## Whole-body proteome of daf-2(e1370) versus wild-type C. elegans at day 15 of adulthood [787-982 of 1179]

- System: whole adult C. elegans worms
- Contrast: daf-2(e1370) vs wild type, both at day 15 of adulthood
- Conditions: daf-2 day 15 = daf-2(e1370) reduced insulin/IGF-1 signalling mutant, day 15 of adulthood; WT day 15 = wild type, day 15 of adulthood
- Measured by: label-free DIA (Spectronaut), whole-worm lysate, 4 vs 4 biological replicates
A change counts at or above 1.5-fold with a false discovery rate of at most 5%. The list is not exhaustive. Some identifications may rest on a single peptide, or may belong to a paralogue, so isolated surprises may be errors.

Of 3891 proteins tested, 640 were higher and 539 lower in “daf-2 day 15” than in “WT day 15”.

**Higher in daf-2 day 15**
- gcsh-1 (Glycine cleavage system H protein) [2×]
- gst-42 (Probable maleylacetoacetate isomerase) [2×]
- dyrb-1 (Dynein light chain roadblock) [2×]
- fipr-21 (FIP (Fungus-Induced Protein) Related) [2×]
- atp-5 (ATP synthase subunit) [2×]
- lsm-5 (LSM Sm-like protein) [2×]
- msd-2 (Major Sperm protein Domain containing) [2×]
- tnt-2 (TropoNin T) [2×]
- garr-1 (Probable H/ACA ribonucleoprotein complex subunit 1-like protein) [2×]
- spp-14 (SaPosin-like Protein family) [2×]
- F42A8.1 (Uncharacterized protein F42A8.1) [2×]
- CELE_ZK829.7 (Enoyl reductase (ER) domain-containing protein) [1.9×]
- rig-3 (Neuronal immunoglobulin domain-containing protein rig-3) [1.9×]
- CELE_T10G3.3 (Abnormal cell migration protein 18-like fibronectin type I domain-containing protein) [1.9×]
- ugt-23 (UDP-glucuronosyltransferase) [1.9×]
- F44E2.6 (Probable methionine-R-sulfoxide reductase B) [1.9×]
- cey-1 (C. Elegans Y-box) [1.9×]
- unc-44 (Trans-sialidase) [1.9×]
- valv-1 (Cysteine-rich protein 1) [1.9×]
- hmg-5 (HMG box-containing protein 5) [1.9×]
- Y52B11A.8 (Phospholipase A2-like protein Y52B11A.8) [1.9×]
- cht-1 (Probable endochitinase) [1.9×]
- alp-1 (ALP/Enigma encoding) [1.9×]
- sams-4 (Probable S-adenosylmethionine synthase 4) [1.9×]
- CELE_F43C9.2 (EF-hand domain-containing protein) [1.9×]
- F15G9.1 (Uncharacterized protein F15G9.1) [1.9×]
- C16A3.5 (NADH dehydrogenase [ubiquinone] 1 beta subcomplex subunit 9) [1.9×]
- C44H4.4 (Chorein N-terminal domain-containing protein) [1.9×]
- szy-2 (Suppressor of ZYg-1) [1.9×]
- gcp-2.1 (Glutamate carboxypeptidase 2 homolog) [1.9×]
- CELE_F35D11.4 (CYTH domain-containing protein) [1.9×]
- trx-4 (Thioredoxin) [1.9×]
- C39E9.8 (DUF19 domain-containing protein) [1.9×]
- lys-1 (Lysozyme-like protein 1) [1.9×]
- B0272.3 (Probable 3-hydroxyacyl-CoA dehydrogenase B0272.3) [1.9×]
- Y43F8C.13 (Nucleoside hydrolase) [1.9×]
- grd-10 (GRounDhog (Hedgehog-like family)) [1.9×]
- rpl-23A.2 (Large ribosomal subunit protein uL23B) [1.9×]
- C05D9.9 (TransThyretin-Related family domain) [1.9×]
- ttr-51 (TransThyretin-Related family domain) [1.9×]
- C34C12.8 (GrpE protein homolog, mitochondrial) [1.9×]
- mup-2 (Troponin T) [1.9×]
- lec-6 (Galectin) [1.9×]
- tyms-1 (Thymidylate synthase) [1.9×]
- CELE_Y45F10B.13 (Chitin-binding type-2 domain-containing protein) [1.9×]
- efhd-1 (EF HanD calcium binding protein) [1.9×]
- pfn-2 (Profilin-2) [1.9×]
- sqst-1 (SeQueSTosome related) [1.9×]
- CELE_R04B5.5 (Sorbitol dehydrogenase) [1.9×]
- cdr-6 (CaDmium Responsive) [1.9×]
- fust-1 (FUS/TLS RNA binding protein homolog) [1.9×]
- rps-21 (Small ribosomal subunit protein eS21) [1.9×]
- C45B2.1 (Neuropeptide-Like Protein) [1.9×]
- clec-91 (C-type lectin domain-containing protein 91) [1.9×]
- chch-3 (MICOS complex subunit MIC19) [1.9×]
- CELE_Y38F2AR.12 (5-oxoprolinase) [1.9×]
- pabp-2 (PolyA Binding Protein (Nuclear)) [1.9×]
- tag-273 (LIM zinc-binding domain-containing protein) [1.9×]
- clec-65 (C-type LECtin) [1.9×]
- CELE_Y94H6A.10 (Ulp1 protease family, C-terminal catalytic domain containing protein) [1.8×]
- ctg-1 (Protein ctg-1) [1.8×]
- C10G8.4 (TIL domain-containing protein) [1.8×]
- clec-67 (C-type LECtin) [1.8×]
- CELE_cTel55X.1 (FAR-17a/AIG1-like protein) [1.8×]
- CELE_F53H4.2 (DUF19 domain-containing protein) [1.8×]
- CELE_T04F3.4 (EF-hand domain-containing protein) [1.8×]
- ZK1307.1 (Uncharacterized protein ZK1307.1) [1.8×]
- hpo-40 (Hypersensitive to pore-forming toxin protein 40) [1.8×]
- mog-2 (Probable U2 small nuclear ribonucleoprotein A') [1.8×]
- set-9 (Histone-lysine N-methyltransferase set-9) [1.8×]
- CELE_K07E3.4 (formate--tetrahydrofolate ligase) [1.8×]
- unc-98 (Zinc finger protein unc-98) [1.8×]
- CELE_T09F3.2 (Carrier protein (C2)) [1.8×]
- arx-5 (Probable actin-related protein 2/3 complex subunit 3) [1.8×]
- acs-17 (Fatty Acid CoA Synthetase family) [1.8×]
- C34E7.4 (GM2 Activator Protein family member) [1.8×]
- CELE_R53.5 (Peroxiredoxin-like 2A) [1.8×]
- pat-10 (Paralysed Arrest at Two-fold) [1.8×]
- mrpl-40 (Mitochondrial Ribosomal Protein, Large) [1.8×]
- bre-1 (GDP-mannose 4,6 dehydratase 1) [1.8×]
- Y45F10C.2/C08F11.12 (UPF0375 protein Y45F10C.2) [1.8×]
- clec-83 (C-type LECtin) [1.8×]
- CELE_F59A2.2 (Uncharacterized protein) [1.8×]
- trap-2 (Translocon-associated protein subunit beta) [1.8×]
- CELE_W02D3.12 (Succinate dehydrogenase assembly factor 4, mitochondrial) [1.8×]
- C23G10.2 (RutC family protein C23G10.2) [1.8×]
- irg-3 (Infection Response protein) [1.8×]
- CELE_T05C3.6 (PLD phosphodiesterase domain-containing protein) [1.8×]
- clec-88 (C-type lectin domain-containing protein 88) [1.8×]
- rnh-1.0 (ribonuclease H) [1.8×]
- CELE_ZC412.3 (Abnormal cell migration protein 18-like fibronectin type I domain-containing protein) [1.8×]
- F40A3.3 (Phosphatidylethanolamine-binding protein homolog F40A3.3) [1.8×]
- sucl-1 (Succinate--CoA ligase [ADP/GDP-forming] subunit alpha, mitochondrial) [1.8×]
- C14F11.6 (dTDP-4-dehydrorhamnose 3,5-epimerase) [1.8×]
- CELE_VF13D12L.3 (Malate dehydrogenase) [1.8×]
- icd-2 (Inhibitor of Cell Death) [1.8×]
- CELE_F09B9.4 (Uncharacterized protein) [1.8×]
- CELE_H11E01.3 (Uncharacterized protein) [1.8×]

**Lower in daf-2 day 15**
- spcs-1 (Signal peptidase complex subunit 1) [1.8×]
- sacy-1 (Suppressor of ACY-4 sterility) [1.8×]
- snrp-200 (U5 small nuclear ribonucleoprotein 200 kDa helicase) [1.8×]
- zyg-9 (Zygote defective protein 9) [1.8×]
- cand-1 (Cullin-associated NEDD8-dissociated protein 1) [1.8×]
- rpn-11 (26S proteasome non-ATPase regulatory subunit 14) [1.8×]
- dyn-1 (Dynamin) [1.8×]
- cee-1 (Conserved Edge Expressed protein) [1.8×]
- CELE_F42G8.10 (NADH dehydrogenase [ubiquinone] 1 beta subcomplex subunit 11, mitochondrial) [1.8×]
- isw-1 (Chromatin-remodeling complex ATPase chain isw-1) [1.8×]
- fib-1 (rRNA 2'-O-methyltransferase fibrillarin) [1.8×]
- rpl-9 (Large ribosomal subunit protein uL6) [1.8×]
- nmy-2 (Non-muscle MYosin) [1.8×]
- mct-2 (MonoCarboxylate Transporter family) [1.8×]
- hum-4 (Heavy chain, Unconventional Myosin) [1.8×]
- acs-4 (Fatty Acid CoA Synthetase family) [1.8×]
- cey-2 (C. Elegans Y-box) [1.8×]
- rpl-8 (Large ribosomal subunit protein uL2) [1.8×]
- sams-1 (Probable S-adenosylmethionine synthase 1) [1.8×]
- mcm-4 (DNA replication licensing factor mcm-4) [1.8×]
- eif-3.C (Eukaryotic translation initiation factor 3 subunit C) [1.8×]
- CELE_M03F8.6 (Uncharacterized protein) [1.8×]
- sec-61.G (Protein transport protein Sec61 subunit gamma) [1.8×]
- vbh-1 (Vasa-and Belle-like Helicase) [1.8×]
- CELE_F44E7.4 (Insulin-degrading enzyme) [1.8×]
- hel-1 (Spliceosome RNA helicase DDX39B homolog) [1.8×]
- CELE_Y54E10A.6 (B3/B4 tRNA-binding domain-containing protein) [1.8×]
- CELE_Y82E9BR.14 (Glycolipid transfer protein domain-containing protein) [1.8×]
- ZK1320.3 (Uncharacterized protein ZK1320.3) [1.8×]
- ufd-3 (Ubiquitin fusion degradation protein 3 homolog) [1.8×]
- nra-2 (Nicalin) [1.8×]
- vha-15 (Probable V-type proton ATPase subunit H 2) [1.8×]
- hcp-2 (HoloCentric chromosome binding Protein) [1.8×]
- rpn-9 (Proteasome Regulatory Particle, Non-ATPase-like) [1.8×]
- CELE_F52B5.2 (Protein kinase domain-containing protein) [1.8×]
- glt-1 (Excitatory amino acid transporter) [1.8×]
- lrp-1 (Low-density lipoprotein receptor-related protein) [1.8×]
- rpl-31 (Large ribosomal subunit protein eL31) [1.8×]
- unc-85 (Probable histone chaperone asf-1) [1.8×]
- math-33 (Ubiquitin carboxyl-terminal hydrolase) [1.7×]
- CELE_Y50D4B.4 (PAW domain-containing protein) [1.7×]
- CELE_ZK970.7 (SXP/RAL-2 family protein Ani s 5-like cation-binding domain-containing protein) [1.7×]
- rps-7 (Small ribosomal subunit protein eS7) [1.7×]
- CELE_ZK973.9 (SS18 N-terminal domain-containing protein) [1.7×]
- vha-16 (Vacuolar H ATPase) [1.7×]
- unc-112 (Protein unc-112) [1.7×]
- pqn-27 (Prion-like-(Q/N-rich)-domain-bearing protein) [1.7×]
- ppm-2 (Probable protein phosphatase 2C T23F11.1) [1.7×]
- prg-1 (Piwi-like protein) [1.7×]
- fkb-3 (Peptidylprolyl isomerase) [1.7×]
- mcm-6 (DNA replication licensing factor mcm-6) [1.7×]
- eif-1 (Eukaryotic Initiation Factor) [1.7×]
- inx-3 (Innexin-3) [1.7×]
- csr-1 (Chromosome-Segregation and RNAi deficient) [1.7×]
- ears-1 (Glutamyl(E) Amino-acyl tRNA Synthetase) [1.7×]
- rap-1 (Ras-related protein Rap-1) [1.7×]
- F13C5.5 (Uncharacterized protein F13C5.5) [1.7×]
- acl-14 (ACyLtransferase-like) [1.7×]
- ads-1 (Alkyldihydroxyacetonephosphate synthase) [1.7×]
- cdc-48.2 (Transitional endoplasmic reticulum ATPase homolog 2) [1.7×]
- B0035.1 (BED-type domain-containing protein) [1.7×]
- tbg-1 (Tubulin gamma chain) [1.7×]
- swsn-6 (SWI/SNF nucleosome remodeling complex component) [1.7×]
- letm-1 (LETM1 (Leucine zipper, EF-hand, TransMembrane mitochondrial protein) homolog) [1.7×]
- CELE_T04A8.6 (RRM domain-containing protein) [1.7×]
- myo-2 (Myosin-2) [1.7×]
- uba-2 (SUMO-activating enzyme subunit uba-2) [1.7×]
- inx-12 (Innexin-12) [1.7×]
- arx-4 (Probable actin-related protein 2/3 complex subunit 2) [1.7×]
- rpt-2 (Probable 26S proteasome regulatory subunit 4) [1.7×]
- haf-9 (HAlF transporter (PGP related)) [1.7×]
- ppm-1.G (Protein phosphatase ppm-1.G) [1.7×]
- nkb-1 (Sodium/potassium-transporting ATPase subunit beta-1) [1.7×]
- haf-4 (HAlF transporter (PGP related)) [1.7×]
- pgl-1 (Guanyl-specific ribonuclease pgl-1) [1.7×]
- ran-5 (Associated with RAN (Nuclear import/export) function) [1.7×]
- stim-1 (Stromal interaction molecule 1) [1.7×]
- rab-6.2 (Ras-related protein rab-6.2) [1.7×]
- cars-1 (Cysteinyl Amino-acyl tRNA Synthetase) [1.7×]
- Y92H12BR.3 (Uncharacterized protein Y92H12BR.3) [1.7×]
- B0238.11 (HMG box domain-containing protein) [1.7×]
- ZK512.4 (Signal recognition particle 9 kDa protein) [1.7×]
- dnj-16 (DNaJ domain (Prokaryotic heat shock protein)) [1.7×]
- aipl-1 (AIP1 (Actin Interacting Protein 1) Like) [1.7×]
- cth-2 (Putative cystathionine gamma-lyase 2) [1.7×]
- CELE_Y54E10BR.5 (Signal peptidase complex catalytic subunit SEC11) [1.7×]
- CELE_T03G6.3 (Ectonucleotide pyrophosphatase/phosphodiesterase family member 6) [1.7×]
- lars-1 (Leucine--tRNA ligase) [1.6×]
- C36A4.4 (Probable UDP-N-acetylglucosamine pyrophosphorylase) [1.6×]
- fln-1 (FiLamiN (Actin binding protein) homolog) [1.6×]
- pfkb-1.1 (6-phosphofructo-2-kinase domain-containing protein) [1.6×]
- CELE_F29B9.8 (Serpentine Receptor, class T) [1.6×]
- gfat-2 (Glutamine-Fructose 6-phosphate AminoTransferase homolog) [1.6×]
- spc-1 (SPeCtrin) [1.6×]
- vha-11 (V-type proton ATPase subunit C) [1.6×]
- inx-8 (Innexin-8) [1.6×]
- nkb-3 (Probable sodium/potassium-transporting ATPase subunit beta-3) [1.6×]
- C50F2.3 (Pre-mRNA-splicing factor SYF1) [1.6×]